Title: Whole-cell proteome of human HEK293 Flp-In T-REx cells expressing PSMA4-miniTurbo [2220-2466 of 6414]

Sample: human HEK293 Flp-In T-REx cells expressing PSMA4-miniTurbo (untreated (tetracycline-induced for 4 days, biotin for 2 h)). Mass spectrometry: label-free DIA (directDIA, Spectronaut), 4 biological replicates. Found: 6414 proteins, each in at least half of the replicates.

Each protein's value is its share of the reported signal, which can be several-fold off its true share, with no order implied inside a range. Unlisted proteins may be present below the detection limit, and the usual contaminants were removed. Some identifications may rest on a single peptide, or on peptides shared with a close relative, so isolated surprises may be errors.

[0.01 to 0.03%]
  AAMP – Angio-associated migratory cell protein
  AARS2 – Alanine--tRNA ligase, mitochondrial
  AASS – Alpha-aminoadipic semialdehyde synthase, mitochondrial
  ABCB7 – Iron-sulfur clusters transporter ABCB7, mitochondrial
  ABCD3 – ATP-binding cassette sub-family D member 3
  ACADSB – Short/branched chain specific acyl-CoA dehydrogenase, mitochondrial
  ACTMAP – Actin maturation protease
  AGL – Glycogen debranching enzyme
  AKAP8L – A-kinase anchor protein 8-like
  ALDH4A1 – Delta-1-pyrroline-5-carboxylate dehydrogenase, mitochondrial
  AMZ2 – Archaemetzincin-2
  APPL1 – DCC-interacting protein 13-alpha
  ARFGAP3 – ADP-ribosylation factor GTPase-activating protein 3
  ARPC5 – Actin-related protein 2/3 complex subunit 5
  ASH2L – Set1/Ash2 histone methyltransferase complex subunit ASH2
  ATP6V1D – V-type proton ATPase subunit D
  ATP6V1H – V-type proton ATPase subunit H
  AURKB – Aurora kinase B
  BABAM2 – BRISC and BRCA1-A complex member 2
  BASP1 – Brain acid soluble protein 1
  BCAT1 – Branched-chain-amino-acid aminotransferase, cytosolic
  BCKDHB – 2-oxoisovalerate dehydrogenase subunit beta, mitochondrial
  BNIP2 – BCL2/adenovirus E1B 19 kDa protein-interacting protein 2
  BRCC3 – Lys-63-specific deubiquitinase BRCC36
  CALD1 – Caldesmon
  CARS1 – Cysteine--tRNA ligase, cytoplasmic
  CAT – Catalase
  CBX1 – Chromobox protein homolog 1
  CCDC86 – Coiled-coil domain-containing protein 86
  CD46 – Membrane cofactor protein
  CDC27 – Cell division cycle protein 27 homolog
  CDK5RAP3 – CDK5 regulatory subunit-associated protein 3
  CDV3 – Protein CDV3 homolog
  CHAC2 – Glutathione-specific gamma-glutamylcyclotransferase 2
  CHD4 – Chromodomain-helicase-DNA-binding protein 4
  CHEK2 – Serine/threonine-protein kinase Chk2
  CHLSN – Protein cholesin
  CHMP1A – Charged multivesicular body protein 1a
  CIAO1 – Probable cytosolic iron-sulfur protein assembly protein CIAO1
  CMTM6 – CKLF-like MARVEL transmembrane domain-containing protein 6
  CNOT1 – CCR4-NOT transcription complex subunit 1
  COMMD2 – COMM domain-containing protein 2
  COMMD6 – COMM domain-containing protein 6
  CPSF1 – Cleavage and polyadenylation specificity factor subunit 1
  CPT2 – Carnitine O-palmitoyltransferase 2, mitochondrial
  CRLF3 – Cytokine receptor-like factor 3
  CTU2 – Cytoplasmic tRNA 2-thiolation protein 2
  CUL3 – Cullin-3
  DDX20 – Probable ATP-dependent RNA helicase DDX20
  DHCR24 – Delta(24)-sterol reductase
  DIMT1 – Dimethyladenosine transferase
  DIS3 – Exosome complex exonuclease RRP44
  DNAJC10 – DnaJ homolog subfamily C member 10
  DPF1 – Zinc finger protein neuro-d4
  DR1 – Protein Dr1
  DSG2 – Desmoglein-2
  DSP – Desmoplakin
  DTD1 – D-aminoacyl-tRNA deacylase 1
  EFHD2 – EF-hand domain-containing protein D2
  EIF1B – Eukaryotic translation initiation factor 1b
  EIF4G3 – Eukaryotic translation initiation factor 4 gamma 3
  ELOVL1 – Very long chain fatty acid elongase 1
  ELP1 – Elongator complex protein 1
  EMC4 – ER membrane protein complex subunit 4
  EPPK1 – Epiplakin
  EXOSC8 – Exosome complex component RRP43
  FADS2 – Acyl-CoA 6-desaturase
  FAHD1 – Oxaloacetate tautomerase FAHD1, mitochondrial
  FAR1 – Fatty acyl-CoA reductase 1
  FBXO17 – F-box only protein 17
  FKBP1A – Peptidyl-prolyl cis-trans isomerase FKBP1A
  FKBP2 – Peptidyl-prolyl cis-trans isomerase FKBP2
  FLII – Protein flightless-1 homolog
  FOXK1 – Forkhead box protein K1
  FUNDC2 – FUN14 domain-containing protein 2
  G3BP2 – Ras GTPase-activating protein-binding protein 2
  GEMIN4 – Gem-associated protein 4
  GFUS – GDP-L-fucose synthase
  GM2A – Ganglioside GM2 activator
  GNAI1 – Guanine nucleotide-binding protein G(i) subunit alpha-1
  GNL2 – Nucleolar GTP-binding protein 2
  GPX1 – Glutathione peroxidase 1
  GSKIP – GSK3B-interacting protein
  GTF2A2 – Transcription initiation factor IIA subunit 2
  GTPBP1 – GTP-binding protein 1
  HARS2 – Histidine--tRNA ligase, mitochondrial
  HBS1L – HBS1-like protein
  HDAC1 – Histone deacetylase 1
  HGH1 – Protein HGH1 homolog
  HINT3 – Adenosine 5'-monophosphoramidase HINT3
  HMOX1 – Heme oxygenase 1
  HS1BP3 – HCLS1-binding protein 3
  IGBP1 – Immunoglobulin-binding protein 1
  JAM3 – Junctional adhesion molecule C
  KDSR – 3-ketodihydrosphingosine reductase
  KIF11 – Kinesin-like protein KIF11
  KPNA4 – Importin subunit alpha-3
  KTN1 – Kinectin
  LANCL1 – Glutathione S-transferase LANCL1
  LCMT1 – Leucine carboxyl methyltransferase 1
  LEMD3 – Inner nuclear membrane protein Man1
  LHPP – Phospholysine phosphohistidine inorganic pyrophosphate phosphatase
  LIG3 – DNA ligase 3
  LIMA1 – LIM domain and actin-binding protein 1
  LYAR – Cell growth-regulating nucleolar protein
  LZIC – Protein LZIC
  MAEA – E3 ubiquitin-protein transferase MAEA
  MAP1S – Microtubule-associated protein 1S
  MAPK3 – Mitogen-activated protein kinase 3
  MBOAT7 – Membrane-bound acylglycerophosphatidylinositol O-acyltransferase MBOAT7
  MED22 – Mediator of RNA polymerase II transcription subunit 22
  MEN1 – Menin
  METAP2 – Methionine aminopeptidase 2
  MICOS10 – MICOS complex subunit MIC10
  MOV10 – Helicase MOV-10
  MOXD1 – DBH-like monooxygenase protein 1
  MPDU1 – Mannose-P-dolichol utilization defect 1 protein
  MRPL19 – Large ribosomal subunit protein bL19m
  MRPL37 – Large ribosomal subunit protein mL37
  MRPL39 – Large ribosomal subunit protein mL39
  MRPL40 – Large ribosomal subunit protein mL40
  MRPS10 – Small ribosomal subunit protein uS10m
  MRPS15 – Small ribosomal subunit protein uS15m
  MRPS31 – Small ribosomal subunit protein mS31
  MRPS33 – Small ribosomal subunit protein mS33
  MTA3 – Metastasis-associated protein MTA3
  MTARC1 – Mitochondrial amidoxime-reducing component 1
  MTFP1 – Mitochondrial fission process protein 1
  MTFR1L – Mitochondrial fission regulator 1-like
  MTIF2 – Translation initiation factor IF-2, mitochondrial
  MTMR14 – Phosphatidylinositol-3,5-bisphosphate 3-phosphatase MTMR14
  NCKAP1 – Nck-associated protein 1
  NDUFA7 – NADH dehydrogenase [ubiquinone] 1 alpha subcomplex subunit 7
  NELFA – Negative elongation factor A
  NHLRC2 – NHL repeat-containing protein 2
  NIF3L1 – NIF3-like protein 1
  NOP56 – Nucleolar protein 56
  NRGN – Neurogranin
  NT5C2 – Cytosolic purine 5'-nucleotidase
  NUDT2 – Bis(5'-nucleosyl)-tetraphosphatase [asymmetrical]
  NUP107 – Nuclear pore complex protein Nup107
  NUP160 – Nuclear pore complex protein Nup160
  NUP205 – Nuclear pore complex protein Nup205
  NUP214 – Nuclear pore complex protein Nup214
  NUP50 – Nuclear pore complex protein Nup50
  NUP54 – Nucleoporin p54
  NUP98 – Nuclear pore complex protein Nup98-Nup96
  OPA1 – Dynamin-like GTPase OPA1, mitochondrial
  ORC5 – Origin recognition complex subunit 5
  OSBP – Oxysterol-binding protein 1
  OSGEP – tRNA N6-adenosine threonylcarbamoyltransferase
  PALM – Paralemmin-1
  PARD6B – Partitioning defective 6 homolog beta
  PATL1 – Protein PAT1 homolog 1
  PCID2 – PCI domain-containing protein 2
  PDZD11 – PDZ domain-containing protein 11
  PHF23 – PHD finger protein 23
  PIGT – GPI-anchor transamidase component PIGT
  PIP4K2A – Phosphatidylinositol 5-phosphate 4-kinase type-2 alpha
  PIP4K2B – Phosphatidylinositol 5-phosphate 4-kinase type-2 beta
  PLAA – Phospholipase A-2-activating protein
  PNISR – Arginine/serine-rich protein PNISR
  PNPO – Pyridoxine-5'-phosphate oxidase
  POLA2 – DNA polymerase alpha subunit B
  POP7 – Ribonuclease P protein subunit p20
  PPIL3 – Peptidyl-prolyl cis-trans isomerase-like 3
  PPP1R8 – Nuclear inhibitor of protein phosphatase 1
  PPP2CB – Serine/threonine-protein phosphatase 2A catalytic subunit beta isoform
  PRIM1 – DNA primase small subunit
  PRRC2C – Protein PRRC2C
  PSMD10 – 26S proteasome non-ATPase regulatory subunit 10
  PTER – N-acetyltaurine hydrolase
  PTGFRN – Prostaglandin F2 receptor negative regulator
  R3HDM2 – R3H domain-containing protein 2
  RAB23 – Ras-related protein Rab-23
  RAB24 – Ras-related protein Rab-24
  RABGGTA – Geranylgeranyl transferase type-2 subunit alpha
  RALB – Ras-related protein Ral-B
  RALY – RNA-binding protein Raly
  RBM15 – RNA-binding protein 15
  RBPMS – RNA-binding protein with multiple splicing
  RFT1 – Man(5)GlcNAc(2)-PP-dolichol translocation protein RFT1
  RHOC – Rho-related GTP-binding protein RhoC
  RIC8A – Chaperone Ric-8A
  RIC8B – Chaperone Ric-8B
  RLIG1 – RNA ligase 1
  RMDN1 – Regulator of microtubule dynamics protein 1
  RNASEH2B – Ribonuclease H2 subunit B
  RPIA – Ribose-5-phosphate isomerase
  RPS6KA3 – Ribosomal protein S6 kinase alpha-3
  RWDD4 – RWD domain-containing protein 4
  SBDS – Ribosome maturation protein SBDS
  SCD – Stearoyl-CoA desaturase
  SDF4 – 45 kDa calcium-binding protein
  SEC24A – Protein transport protein Sec24A
  SEH1L – Nucleoporin SEH1
  SELENBP1 – Methanethiol oxidase
  SEPTIN8 – Septin-8
  SERPINB6 – Serpin B6
  SLC25A24 – Mitochondrial adenyl nucleotide antiporter SLC25A24
  SLC27A4 – Long-chain fatty acid transport protein 4
  SLC35B2 – Adenosine 3'-phospho 5'-phosphosulfate transporter 1
  SLFN11 – Schlafen family member 11
  SLK – STE20-like serine/threonine-protein kinase
  SMAD5 – Mothers against decapentaplegic homolog 5
  SMARCA4 – SWI/SNF-related matrix-associated actin-dependent regulator of chromatin subfamily A member 4
  SNAPIN – SNARE-associated protein Snapin
  SNX12 – Sorting nexin-12
  SORT1 – Sortilin
  SPAG9 – C-Jun-amino-terminal kinase-interacting protein 4
  SPOUT1 – 28S rRNA (uridine-N(3))-methyltransferase
  SRSF10 – Serine/arginine-rich splicing factor 10
  SRXN1 – Sulfiredoxin-1
  SSU72 – RNA polymerase II subunit A C-terminal domain phosphatase SSU72
  STAT1 – Signal transducer and activator of transcription 1-alpha/beta
  TMED7 – Transmembrane emp24 domain-containing protein 7
  TMEM41A – Transmembrane protein 41A
  TMEM41B – Transmembrane protein 41B
  TMX3 – Protein disulfide-isomerase TMX3
  TNFAIP8 – Tumor necrosis factor alpha-induced protein 8
  TOR1AIP1 – Torsin-1A-interacting protein 1
  TPMT – Thiopurine S-methyltransferase
  TRIM25 – E3 ubiquitin/ISG15 ligase TRIM25
  TRIP6 – Thyroid receptor-interacting protein 6
  TSG101 – Tumor susceptibility gene 101 protein
  TTC4 – Tetratricopeptide repeat protein 4
  TXNL4A – Thioredoxin-like protein 4A
  U2AF1 – Splicing factor U2AF 35 kDa subunit
  UBA6 – Ubiquitin-like modifier-activating enzyme 6
  UBAC2 – Ubiquitin-associated domain-containing protein 2
  UBE2R2 – Ubiquitin-conjugating enzyme E2 R2
  UBQLN4 – Ubiquilin-4
  UBXN7 – UBX domain-containing protein 7
  UCHL3 – Ubiquitin carboxyl-terminal hydrolase isozyme L3
  UFL1 – E3 UFM1-protein ligase 1
  UGP2 – UTP--glucose-1-phosphate uridylyltransferase
  USP7 – Ubiquitin carboxyl-terminal hydrolase 7
  VMA21 – Vacuolar ATPase assembly integral membrane protein VMA21
  VPS4B – Vacuolar protein sorting-associated protein 4B
  WASHC2C – WASH complex subunit 2C
  WASL – Actin nucleation-promoting factor WASL
  WDR12 – Ribosome biogenesis protein WDR12
  YME1L1 – ATP-dependent zinc metalloprotease YME1L1
  YTHDC2 – 3'-5' RNA helicase YTHDC2
  ZBED4 – Zinc finger BED domain-containing protein 4
  ZCCHC3 – Zinc finger CCHC domain-containing protein 3
  ZNF622 – Cytoplasmic 60S subunit biogenesis factor ZNF622